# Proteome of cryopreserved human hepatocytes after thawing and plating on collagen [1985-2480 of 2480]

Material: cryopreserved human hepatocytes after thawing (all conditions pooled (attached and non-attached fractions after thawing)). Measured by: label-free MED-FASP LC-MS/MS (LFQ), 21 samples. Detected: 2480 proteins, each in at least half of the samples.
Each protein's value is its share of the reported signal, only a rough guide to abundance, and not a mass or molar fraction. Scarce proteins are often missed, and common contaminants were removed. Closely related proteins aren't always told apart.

symbol	protein	share (ppm)
NPC2	NPC intracellular cholesterol transporter 2	14
TMX4	Thioredoxin-related transmembrane protein 4	14
MYORG	Myogenesis-regulating glycosidase	14
VPS26C	Vacuolar protein sorting-associated protein 26C	14
NFU1	NFU1 iron-sulfur cluster scaffold homolog, mitochondrial	14
MAP2K1	Dual specificity mitogen-activated protein kinase kinase 1	14
GORASP2	Golgi reassembly-stacking protein 2	14
ITGA5	Integrin alpha-5	14
USP7	Ubiquitin carboxyl-terminal hydrolase 7	14
SELENOT	Thioredoxin reductase-like selenoprotein T	14
CPVL	Probable serine carboxypeptidase CPVL	14
ABCE1	ATP-binding cassette sub-family E member 1	14
NDUFV3	NADH dehydrogenase [ubiquinone] flavoprotein 3, mitochondrial	14
C8A	Complement component C8 alpha chain	13
GFER	FAD-linked sulfhydryl oxidase ALR	13
CXADR	Coxsackievirus and adenovirus receptor	13
GET3	ATPase GET3	13
RANGAP1	Ran GTPase-activating protein 1	13
ATP6V0D1	V-type proton ATPase subunit d 1	13
OXSR1	Serine/threonine-protein kinase OSR1	13
SLC25A46	Mitochondrial outer membrane protein SLC25A46	13
GLRX3	Glutaredoxin-3	13
PSMB10	Proteasome subunit beta type-10	13
EMC3	ER membrane protein complex subunit 3	13
PEX3	Peroxisomal biogenesis factor 3	13
BTF3L4	Transcription factor BTF3 homolog 4	13
AP2S1	AP-2 complex subunit sigma	13
UFC1	Ubiquitin-fold modifier-conjugating enzyme 1	13
MIPEP	Mitochondrial intermediate peptidase	13
LMF2	Lipase maturation factor 2	13
MEMO1	Protein MEMO1	13
ATOX1	Copper transport protein ATOX1	13
VKORC1L1	Vitamin K epoxide reductase complex subunit 1-like protein 1	13
S100A10	Protein S100-A10	13
MRPL37	Large ribosomal subunit protein mL37	13
CNPY3	Protein canopy homolog 3	13
SFXN4	Sideroflexin-4	13
XPO7	Exportin-7	13
SAP18	Histone deacetylase complex subunit SAP18	13
MSRA	Mitochondrial peptide methionine sulfoxide reductase	12
PALMD	Palmdelphin	12
COL6A2	Collagen alpha-2(VI) chain	12
PDE12	2',5'-phosphodiesterase 12	12
EIF4B	Eukaryotic translation initiation factor 4B	12
COX20	Cytochrome c oxidase assembly protein COX20, mitochondrial	12
RAB32	Ras-related protein Rab-32	12
CD63	CD63 antigen	12
FOXRED1	FAD-dependent oxidoreductase domain-containing protein 1	12
CYP7B1	Cytochrome P450 7B1	12
EFHD2	EF-hand domain-containing protein D2	12
VPS36	Vacuolar protein-sorting-associated protein 36	12
ACBD4	Acyl-CoA-binding domain-containing protein 4	12
PNN	Pinin	12
ENDOG	Endonuclease G, mitochondrial	12
BTF3	Transcription factor BTF3	12
TBRG4	FAST kinase domain-containing protein 4	12
NUDT9	ADP-ribose pyrophosphatase, mitochondrial	12
NAP1L4	Nucleosome assembly protein 1-like 4	12
GDI1	Rab GDP dissociation inhibitor alpha	12
TNS1	Tensin-1	12
CERS4	Ceramide synthase 4	12
CUL5	Cullin-5	12
DCTN1	Dynactin subunit 1	12
MRPL44	Large ribosomal subunit protein mL44	12
VAMP7	Vesicle-associated membrane protein 7	12
SYAP1	Synapse-associated protein 1	12
SEC23B	Protein transport protein Sec23B	12
DAP	Death-associated protein 1	12
DDX23	Probable ATP-dependent RNA helicase DDX23	12
ACYP2	Acylphosphatase-2	12
CDC5L	Cell division cycle 5-like protein	12
AQP11	Aquaporin-11	12
COA6	Cytochrome c oxidase assembly factor 6 homolog	12
YIF1A	Protein YIF1A	12
LRRFIP1	Leucine-rich repeat flightless-interacting protein 1	12
COQ3	Ubiquinone biosynthesis O-methyltransferase, mitochondrial	12
SEPHS1	Selenide, water dikinase 1	12
MVP	Major vault protein	12
PFDN6	Prefoldin subunit 6	12
GBF1	Golgi-specific brefeldin A-resistance guanine nucleotide exchange factor 1	12
DMAC2L	ATP synthase subunit s, mitochondrial	11
NUP205	Nuclear pore complex protein Nup205	11
FKBP5	Peptidyl-prolyl cis-trans isomerase FKBP5	11
LANCL1	Glutathione S-transferase LANCL1	11
UROD	Uroporphyrinogen decarboxylase	11
TM9SF4	Transmembrane 9 superfamily member 4	11
SCYL1	N-terminal kinase-like protein	11
SYNE2	Nesprin-2	11
PLS1	Plastin-1	11
MRPL50	Large ribosomal subunit protein mL50	11
HSCB	Iron-sulfur cluster co-chaperone protein HscB	11
IGKC	Immunoglobulin kappa constant	11
DDX6	Probable ATP-dependent RNA helicase DDX6	11
CHPT1	Cholinephosphotransferase 1	11
ADSS1	Adenylosuccinate synthetase isozyme 1	11
ABCB6	ATP-binding cassette sub-family B member 6	11
MRPL38	Large ribosomal subunit protein mL38	11
CMC1	COX assembly mitochondrial protein homolog	11
VIM	Vimentin	11
EPN1	Epsin-1	11
GALK2	N-acetylgalactosamine kinase	11
RRAS2	Ras-related protein R-Ras2	11
SUPV3L1	ATP-dependent RNA helicase SUPV3L1, mitochondrial	11
CSNK2A1/CSNK2A3	Casein kinase II subunit alpha	11
AKT2	RAC-beta serine/threonine-protein kinase	11
MYBBP1A	Myb-binding protein 1A	11
RAD23A	UV excision repair protein RAD23 homolog A	11
LSM7	U6 snRNA-associated Sm-like protein LSm7	11
OSTC	Oligosaccharyltransferase complex subunit OSTC	11
NDRG1	Protein NDRG1	11
DDO	D-aspartate oxidase	11
MRPS6	Small ribosomal subunit protein bS6m	11
CISD3	CDGSH iron-sulfur domain-containing protein 3, mitochondrial	11
IST1	IST1 homolog	11
STX12	Syntaxin-12	11
MRPL23	Large ribosomal subunit protein uL23m	11
ATP13A1	Endoplasmic reticulum transmembrane helix translocase	11
LRRC40	Leucine-rich repeat-containing protein 40	11
ACIN1	Apoptotic chromatin condensation inducer in the nucleus	11
LIN7C	Protein lin-7 homolog C	11
SLC6A12	Sodium- and chloride-dependent betaine transporter	11
PLIN4	Perilipin-4	11
DERL2	Derlin-2	11
SH3BGRL3	SH3 domain-binding glutamic acid-rich-like protein 3	11
MTPN	Myotrophin	11
LEMD2	LEM domain-containing protein 2	11
PTMA	Prothymosin alpha	10
DCPS	m7GpppX diphosphatase	10
PLEKHA7	Pleckstrin homology domain-containing family A member 7	10
PDXDC1	Pyridoxal-dependent decarboxylase domain-containing protein 1	10
FN3KRP	Ketosamine-3-kinase	10
PEX16	Peroxisomal membrane protein PEX16	10
VPS4B	Vacuolar protein sorting-associated protein 4B	10
ODR4	Protein odr-4 homolog	10
NAT10	RNA cytidine acetyltransferase	10
PSMD9	26S proteasome non-ATPase regulatory subunit 9	10
ARFGEF2	Brefeldin A-inhibited guanine nucleotide-exchange protein 2	10
LETMD1	LETM1 domain-containing protein 1	10
STX5	Syntaxin-5	10
PPP1CB	Serine/threonine-protein phosphatase PP1-beta catalytic subunit	10
PZP	Pregnancy zone protein	10
UFD1	Ubiquitin recognition factor in ER associated degradation 1	10
MAPK1	Mitogen-activated protein kinase 1	10
RTP3	Receptor-transporting protein 3	10
PRPSAP2	Phosphoribosyl pyrophosphate synthase-associated protein 2	10
BTD	Biotinidase	9.9
ACP6	Lysophosphatidic acid phosphatase type 6	9.9
IGF2R	Cation-independent mannose-6-phosphate receptor	9.9
STAT2	Signal transducer and activator of transcription 2	9.9
NUP133	Nuclear pore complex protein Nup133	9.9
ABCA8	ABC-type organic anion transporter ABCA8	9.9
FKBP1A	Peptidyl-prolyl cis-trans isomerase FKBP1A	9.9
BCAM	Basal cell adhesion molecule	9.8
DDX21	Nucleolar RNA helicase 2	9.8
SEC62	Translocation protein SEC62	9.8
F2	Prothrombin	9.8
K7EK63		9.8
SLC66A2	Solute carrier family 66 member 2	9.7
UBE2V2	Ubiquitin-conjugating enzyme E2 variant 2	9.7
ITPRID2	Protein ITPRID2	9.7
MRPL2	Large ribosomal subunit protein uL2m	9.6
CARS1	Cysteine--tRNA ligase, cytoplasmic	9.6
EIF4E	Eukaryotic translation initiation factor 4E	9.6
USP15	Ubiquitin carboxyl-terminal hydrolase 15	9.6
HGH1	Protein HGH1 homolog	9.5
DEK	Protein DEK	9.5
HIP1R	Huntingtin-interacting protein 1-related protein	9.5
PRCP	Lysosomal Pro-X carboxypeptidase	9.5
NT5E	5'-nucleotidase	9.5
MRPS23	Small ribosomal subunit protein mS23	9.4
CDH2	Cadherin-2	9.4
TMEM245	Transmembrane protein 245	9.4
GNAS	Guanine nucleotide-binding protein G(s) subunit alpha isoforms XLas	9.4
FGL1	Fibrinogen-like protein 1	9.4
YARS2	Tyrosine--tRNA ligase, mitochondrial	9.4
ALG8	Dolichyl pyrophosphate Glc1Man9GlcNAc2 alpha-1,3-glucosyltransferase	9.4
RELA	Transcription factor p65	9.3
PLOD3	Multifunctional procollagen lysine hydroxylase and glycosyltransferase LH3	9.3
DDX18	ATP-dependent RNA helicase DDX18	9.3
STX8	Syntaxin-8	9.3
SYNPO	Synaptopodin	9.3
COPS3	COP9 signalosome complex subunit 3	9.2
NUDT19	Acyl-coenzyme A diphosphatase NUDT19	9.2
PAK2	Serine/threonine-protein kinase PAK 2	9.2
SLC30A1	Proton-coupled zinc antiporter SLC30A1	9.2
PRPF40A	Pre-mRNA-processing factor 40 homolog A	9.2
NUP98	Nuclear pore complex protein Nup98-Nup96	9.2
PDAP1	28 kDa heat- and acid-stable phosphoprotein	9.2
LAMB2	Laminin subunit beta-2	9.1
RAB13	Ras-related protein Rab-13	9.1
COPS2	COP9 signalosome complex subunit 2	9.1
ZFR	Zinc finger RNA-binding protein	9.1
RAPH1	Ras-associated and pleckstrin homology domains-containing protein 1	9.1
HYI	Putative hydroxypyruvate isomerase	9.1
PDCD6	Programmed cell death protein 6	9.1
PLIN2	Perilipin-2	9.1
COPS7A	COP9 signalosome complex subunit 7a	9.1
MRPS27	Small ribosomal subunit protein mS27	9
ELAC2	Zinc phosphodiesterase ELAC protein 2	9
RABL3	Rab-like protein 3	9
CYP3A5	Cytochrome P450 3A5	9
HDHD2	Haloacid dehalogenase-like hydrolase domain-containing protein 2	9
NDUFAF3	NADH dehydrogenase [ubiquinone] 1 alpha subcomplex assembly factor 3	8.9
JAGN1	Protein jagunal homolog 1	8.9
DCUN1D1	DCN1-like protein 1	8.9
DDC	Aromatic-L-amino-acid decarboxylase	8.9
WBP2	WW domain-binding protein 2	8.9
CRKL	Crk-like protein	8.9
CDV3	Protein CDV3 homolog	8.8
CLMN	Calmin	8.8
METAP1	Methionine aminopeptidase 1	8.8
SPG7	Mitochondrial inner membrane m-AAA protease component paraplegin	8.7
PSMD10	26S proteasome non-ATPase regulatory subunit 10	8.6
RBBP4	Histone-binding protein RBBP4	8.6
TJP1	Tight junction protein 1	8.6
KPNA1	Importin subunit alpha-5	8.6
CKAP5	Cytoskeleton-associated protein 5	8.6
SUMO1	Small ubiquitin-related modifier 1	8.5
SKIC2	Superkiller complex protein 2	8.5
CIRBP	Cold-inducible RNA-binding protein	8.5
TOP2B	DNA topoisomerase 2-beta	8.5
UBA7	Ubiquitin-like modifier-activating enzyme 7	8.5
DPP9	Dipeptidyl peptidase 9	8.4
PEX5	Peroxisomal targeting signal 1 receptor	8.3
HSD3B7	3 beta-hydroxysteroid dehydrogenase type 7	8.3
COPS6	COP9 signalosome complex subunit 6	8.3
AOC3	Amine oxidase [copper-containing] 3	8.3
PTPN1	Tyrosine-protein phosphatase non-receptor type 1	8.3
SIAE	Sialate O-acetylesterase	8.3
CCDC22	Coiled-coil domain-containing protein 22	8.2
MAN2B1	Lysosomal alpha-mannosidase	8.2
UBXN1	UBX domain-containing protein 1	8.2
ATP6V1E1	V-type proton ATPase subunit E 1	8.2
UCHL5	Ubiquitin carboxyl-terminal hydrolase isozyme L5	8.1
MLXIPL	Carbohydrate-responsive element-binding protein	8.1
DAG1	Dystroglycan 1	8
IPO9	Importin-9	8
MME	Neprilysin	8
PRPF4	U4/U6 small nuclear ribonucleoprotein Prp4	7.9
PDSS2	All trans-polyprenyl-diphosphate synthase PDSS2	7.9
ABCF1	ATP-binding cassette sub-family F member 1	7.8
ARL3	ADP-ribosylation factor-like protein 3	7.8
PLAA	Phospholipase A-2-activating protein	7.7
SNAPIN	SNARE-associated protein Snapin	7.7
NADSYN1	Glutamine-dependent NAD(+) synthetase	7.7
ESRP2	Epithelial splicing regulatory protein 2	7.7
BAX	Apoptosis regulator BAX	7.7
CAST	Calpastatin	7.7
MRPL22	Large ribosomal subunit protein uL22m	7.7
AGPAT1	1-acyl-sn-glycerol-3-phosphate acyltransferase alpha	7.7
MRPL9	Large ribosomal subunit protein bL9m	7.6
CTSF	Cathepsin F	7.6
SCPEP1	Retinoid-inducible serine carboxypeptidase	7.6
OXA1L	Mitochondrial inner membrane protein OXA1L	7.6
DHRSX	Polyprenol dehydrogenase	7.5
DPYSL2	Dihydropyrimidinase-related protein 2	7.5
SYPL1	Synaptophysin-like protein 1	7.5
CA5A	Carbonic anhydrase 5A, mitochondrial	7.5
AAMDC	Mth938 domain-containing protein	7.3
AP3M1	AP-3 complex subunit mu-1	7.3
SARNP	SAP domain-containing ribonucleoprotein	7.3
GSTT2/GSTT2B	Glutathione S-transferase theta-2	7.3
LLGL2	LLGL scribble cell polarity complex component 2	7.3
BLMH	Bleomycin hydrolase	7.3
IER3IP1	Immediate early response 3-interacting protein 1	7.2
RPRD1B	Regulation of nuclear pre-mRNA domain-containing protein 1B	7.2
RAB5B	Ras-related protein Rab-5B	7.1
GSPT1	Eukaryotic peptide chain release factor GTP-binding subunit ERF3A	7.1
SF1	Splicing factor 1	7.1
MGAT2	Alpha-1,6-mannosyl-glycoprotein 2-beta-N-acetylglucosaminyltransferase	7
ARMCX3	Armadillo repeat-containing X-linked protein 3	7
DHRS11	Dehydrogenase/reductase SDR family member 11	7
PFDN2	Prefoldin subunit 2	7
SCD	Stearoyl-CoA desaturase	7
LDAH	Lipid droplet-associated hydrolase	7
ACOT4	Peroxisomal succinyl-coenzyme A thioesterase	7
SLC13A5	Na(+)/citrate cotransporter	6.9
CHCHD6	MICOS complex subunit MIC25	6.9
RPS29	Small ribosomal subunit protein uS14	6.9
MBLAC2	Acyl-coenzyme A thioesterase MBLAC2	6.9
DNM1L	Dynamin-1-like protein	6.8
TIMMDC1	Complex I assembly factor TIMMDC1, mitochondrial	6.8
PIR	Pirin	6.8
OXNAD1	Oxidoreductase NAD-binding domain-containing protein 1	6.8
SEC23IP	SEC23-interacting protein	6.8
FAM185A	Protein FAM185A	6.8
ITCH	E3 ubiquitin-protein ligase Itchy homolog	6.8
IGFALS	Insulin-like growth factor-binding protein complex acid labile subunit	6.8
DYNLRB1	Dynein light chain roadblock-type 1	6.8
GOLIM4	Golgi integral membrane protein 4	6.8
LCLAT1	Lysocardiolipin acyltransferase 1	6.8
HGS	Hepatocyte growth factor-regulated tyrosine kinase substrate	6.7
COX17	Cytochrome c oxidase copper chaperone	6.7
CLIP1	CAP-Gly domain-containing linker protein 1	6.7
COMTD1	Catechol O-methyltransferase domain-containing protein 1	6.7
NCKAP1	Nck-associated protein 1	6.6
ADPRS	ADP-ribosylhydrolase ARH3	6.6
VAV2	Guanine nucleotide exchange factor VAV2	6.6
PSME3	Proteasome activator complex subunit 3	6.5
LTF	Lactotransferrin	6.5
BAG2	BAG family molecular chaperone regulator 2	6.5
EIF4H	Eukaryotic translation initiation factor 4H	6.5
CPNE1	Copine-1	6.5
XRN2	5'-3' exoribonuclease 2	6.4
OARD1	ADP-ribose glycohydrolase OARD1	6.4
FAM98A	Protein FAM98A	6.4
LAMC1	Laminin subunit gamma-1	6.4
RO60	RNA-binding protein RO60	6.4
NUBP1	Cytosolic Fe-S cluster assembly factor NUBP1	6.4
PFDN5	Prefoldin subunit 5	6.3
GGT5	Glutathione hydrolase 5 proenzyme	6.3
MRPL45	Large ribosomal subunit protein mL45	6.3
EXOSC6	Exosome complex component MTR3	6.3
FAM98C	Protein FAM98C	6.3
EIF2A	Eukaryotic translation initiation factor 2A	6.2
GOSR1	Golgi SNAP receptor complex member 1	6.2
GALNS	N-acetylgalactosamine-6-sulfatase	6.2
BIN1	Myc box-dependent-interacting protein 1	6.2
CCDC25	Coiled-coil domain-containing protein 25	6.2
SNX17	Sorting nexin-17	6.1
FUOM	Fucose mutarotase	6.1
CTSG	Cathepsin G	6.1
MON2	Protein MON2 homolog	6.1
WDR77	Methylosome protein WDR77	6.1
GNPAT	Dihydroxyacetone phosphate acyltransferase	6.1
IPO4	Importin-4	6.1
CNOT1	CCR4-NOT transcription complex subunit 1	6.1
GLYR1	Cytokine-like nuclear factor N-PAC	6
EHBP1	EH domain-binding protein 1	6
MRPS10	Small ribosomal subunit protein uS10m	6
S100A13	Protein S100-A13	6
MTA2	Metastasis-associated protein MTA2	6
FLAD1	FAD synthase	5.9
BCLAF1	Bcl-2-associated transcription factor 1	5.9
HSPH1	Heat shock protein 105 kDa	5.8
ERMP1	Endoplasmic reticulum metallopeptidase 1	5.8
ECSIT	Evolutionarily conserved signaling intermediate in Toll pathway, mitochondrial	5.8
LSM4	U6 snRNA-associated Sm-like protein LSm4	5.8
RAB27A	Ras-related protein Rab-27A	5.8
LUC7L3	Luc7-like protein 3	5.8
MRPS18B	Small ribosomal subunit protein mS40	5.7
MT2A/MT1G	Metallothionein-2	5.7
PCNA	Proliferating cell nuclear antigen	5.7
TMTC3	Protein O-mannosyl-transferase TMTC3	5.7
TMEM222	Transmembrane protein 222	5.6
DHX30	ATP-dependent RNA helicase DHX30	5.6
SLC2A9	Solute carrier family 2, facilitated glucose transporter member 9	5.6
IQSEC1	IQ motif and SEC7 domain-containing protein 1	5.6
SIRT2	NAD-dependent protein deacetylase sirtuin-2	5.5
TATDN1	Deoxyribonuclease TATDN1	5.5
CLDN3/CLDN6/CLDN9/…	Claudin-3	5.4
SLC44A1	Choline transporter-like protein 1	5.4
USE1	Vesicle transport protein USE1	5.4
TIMM10	Mitochondrial import inner membrane translocase subunit Tim10	5.4
TOM1L1	TOM1-like protein 1	5.4
NHP2	H/ACA ribonucleoprotein complex subunit 2	5.3
HLA-B	HLA class I histocompatibility antigen, B alpha chain	5.3
ENPEP	Glutamyl aminopeptidase	5.3
VPS26A	Vacuolar protein sorting-associated protein 26A	5.2
EIF2AK2	Interferon-induced, double-stranded RNA-activated protein kinase	5.2
RAB3GAP2	Rab3 GTPase-activating protein non-catalytic subunit	5.2
GNS	N-acetylglucosamine-6-sulfatase	5.2
PPP6C	Serine/threonine-protein phosphatase 6 catalytic subunit	5.2
FAM107B	Protein FAM107B	5.1
CHP1	Calcineurin B homologous protein 1	5.1
ABLIM1	Actin-binding LIM protein 1	5.1
SQSTM1	Sequestosome-1	5.1
LMF1	Lipase maturation factor 1	5.1
FUCA2	Plasma alpha-L-fucosidase	5.1
GSN	Gelsolin	5
CYP1A1	Cytochrome P450 1A1	5
ATPAF1	ATP synthase mitochondrial F1 complex assembly factor 1	5
C1R	Complement C1r subcomponent	5
GAK	Cyclin-G-associated kinase	5
RECQL	ATP-dependent DNA helicase Q1	5
MRPS31	Small ribosomal subunit protein mS31	4.9
MTMR10	Myotubularin-related protein 10	4.9
INF2	Inverted formin-2	4.9
TIMM23	Mitochondrial import inner membrane translocase subunit Tim23	4.8
GNL1	Guanine nucleotide-binding protein-like 1	4.8
CHMP5	Charged multivesicular body protein 5	4.8
GNG7	Guanine nucleotide-binding protein G(I)/G(S)/G(O) subunit gamma-7	4.7
PAIP1	Polyadenylate-binding protein-interacting protein 1	4.7
MOCS3	Adenylyltransferase and sulfurtransferase MOCS3	4.7
OSTF1	Osteoclast-stimulating factor 1	4.7
NFIC	Nuclear factor 1 C-type	4.7
UBA5	Ubiquitin-like modifier-activating enzyme 5	4.6
CD82	CD82 antigen	4.6
PKM	Pyruvate kinase PKM	4.6
EIF2B3	Translation initiation factor eIF2B subunit gamma	4.6
TCEA3	Transcription elongation factor A protein 3	4.6
HEPACAM	Hepatic and glial cell adhesion molecule	4.6
CSTF3	Cleavage stimulation factor subunit 3	4.5
ARL8A	ADP-ribosylation factor-like protein 8A	4.5
PTPN23	Tyrosine-protein phosphatase non-receptor type 23	4.5
NAE1	NEDD8-activating enzyme E1 regulatory subunit	4.5
PTPN11	Tyrosine-protein phosphatase non-receptor type 11	4.5
NDUFAF7	Protein arginine methyltransferase NDUFAF7, mitochondrial	4.5
ARMT1	Damage-control phosphatase ARMT1	4.4
CFI	Complement factor I	4.4
EEF1E1	Eukaryotic translation elongation factor 1 epsilon-1	4.4
MRPL14	Large ribosomal subunit protein uL14m	4.4
DGUOK	Deoxyguanosine kinase, mitochondrial	4.3
TPD52L1	Tumor protein D53	4.3
MAN2B2	Epididymis-specific alpha-mannosidase	4.3
NASP	Nuclear autoantigenic sperm protein	4.3
LRRFIP2	Leucine-rich repeat flightless-interacting protein 2	4.3
PBDC1	Protein PBDC1	4.3
EIF4G2	Eukaryotic translation initiation factor 4 gamma 2	4.3
SART3	Spliceosome associated factor 3, U4/U6 recycling protein	4.2
XPO4	Exportin-4	4.1
DYNC1I2	Cytoplasmic dynein 1 intermediate chain 2	4.1
GTPBP4	GTP-binding protein 4	4.1
IPO7	Importin-7	4.1
MRPS25	Small ribosomal subunit protein mS25	4.1
AHSG	Alpha-2-HS-glycoprotein	4
CCDC124	Coiled-coil domain-containing protein 124	4
MTOR	Serine/threonine-protein kinase mTOR	3.9
CCAR1	Cell division cycle and apoptosis regulator protein 1	3.9
NSUN2	RNA cytosine C(5)-methyltransferase NSUN2	3.9
IDNK	Probable gluconokinase	3.9
HSPA4L	Heat shock 70 kDa protein 4L	3.8
ERLEC1	Endoplasmic reticulum lectin 1	3.8
RCC1L	RCC1-like G exchanging factor-like protein	3.8
MYADM	Myeloid-associated differentiation marker	3.8
ENOPH1	Enolase-phosphatase E1	3.7
NUP62	Nuclear pore glycoprotein p62	3.7
NCBP1	Nuclear cap-binding protein subunit 1	3.6
PPIL3	Peptidyl-prolyl cis-trans isomerase-like 3	3.6
KIF5B	Kinesin-1 heavy chain	3.6
MIOS	GATOR2 complex protein MIOS	3.6
NAP1L1	Nucleosome assembly protein 1-like 1	3.6
ALG11	GDP-Man:Man(3)GlcNAc(2)-PP-Dol alpha-1,2-mannosyltransferase	3.5
NUP85	Nuclear pore complex protein Nup85	3.5
MRPL55	Large ribosomal subunit protein mL55	3.5
SEPTIN10	Septin-10	3.5
SMIM20	Small integral membrane protein 20	3.5
CCDC93	Coiled-coil domain-containing protein 93	3.5
NUDT7	Peroxisomal coenzyme A diphosphatase NUDT7	3.5
MARS2	Methionine--tRNA ligase, mitochondrial	3.4
F9	Coagulation factor IX	3.4
LIME1	Lck-interacting transmembrane adapter 1	3.4
IFT27	Intraflagellar transport protein 27 homolog	3.4
CMC2	COX assembly mitochondrial protein 2 homolog	3.3
CZIB	CXXC motif containing zinc binding protein	3.3
CPSF7	Cleavage and polyadenylation specificity factor subunit 7	3.2
ST1A5	Sulfotransferase 1A3/1A4	3.2
TCEA1	Transcription elongation factor A protein 1	3.2
DCTN3	Dynactin subunit 3	3.2
LAS1L	Ribosomal biogenesis protein LAS1L	3.1
AHSA1	Activator of 90 kDa heat shock protein ATPase homolog 1	3.1
EIF2B2	Translation initiation factor eIF2B subunit beta	3.1
DMAC1	Distal membrane-arm assembly complex protein 1	3
PKP4	Plakophilin-4	3
CSNK2B	Casein kinase II subunit beta	3
MRPS21	Small ribosomal subunit protein bS21m	2.9
H7C417	CRAL-TRIO domain-containing protein	2.9
SON	Protein SON	2.9
RTCA	RNA 3'-terminal phosphate cyclase	2.9
ABCD1	ATP-binding cassette sub-family D member 1	2.9
APPL1	DCC-interacting protein 13-alpha	2.9
DHFR	Dihydrofolate reductase	2.8
PTDSS1	Phosphatidylserine synthase 1	2.8
VPS35L	VPS35 endosomal protein-sorting factor-like	2.8
FAM3C	Protein FAM3C	2.8
PPP2R2A	Serine/threonine-protein phosphatase 2A 55 kDa regulatory subunit B alpha isoform	2.7
CUL4A	Cullin-4A	2.7
ALG9	Alpha-1,2-mannosyltransferase ALG9	2.7
LAMTOR5	Ragulator complex protein LAMTOR5	2.7
SRRM1	Serine/arginine repetitive matrix protein 1	2.6
RNF213	E3 ubiquitin-protein ligase RNF213	2.6
TNS2	Tensin-2	2.6
NRAS/HRAS	GTPase NRas	2.6
LSM8	U6 snRNA-associated Sm-like protein LSm8	2.6
ATXN10	Ataxin-10	2.5
SFT2D3	Vesicle transport protein SFT2C	2.5
AGFG1	Arf-GAP domain and FG repeat-containing protein 1	2.5
MYO1E	Unconventional myosin-Ie	2.5
CYP3A7	Cytochrome P450 3A7	2.5
CPD	Carboxypeptidase D	2.4
MAP2K2	Dual specificity mitogen-activated protein kinase kinase 2	2.3
CIAO2A	Cytosolic iron-sulfur assembly component 2A	2.3
G3BP2	Ras GTPase-activating protein-binding protein 2	2.3
CEACAM1	Cell adhesion molecule CEACAM1	2.2
BRI3BP	BRI3-binding protein	2.1
RTKN	Rhotekin	2.1
AFM	Afamin	2.1
APOL3	Apolipoprotein L3	2
S100A8	Protein S100-A8	2
SF3A2	Splicing factor 3A subunit 2	2
CAD	Multifunctional protein CAD	2
TTPAL	Alpha-tocopherol transfer protein-like	2
RAP1GDS1	Rap1 GTPase-GDP dissociation stimulator 1	1.9
USP10	Ubiquitin carboxyl-terminal hydrolase 10	1.6
ACTR1B	Beta-centractin	1.6
VPS33B	Vacuolar protein sorting-associated protein 33B	1.5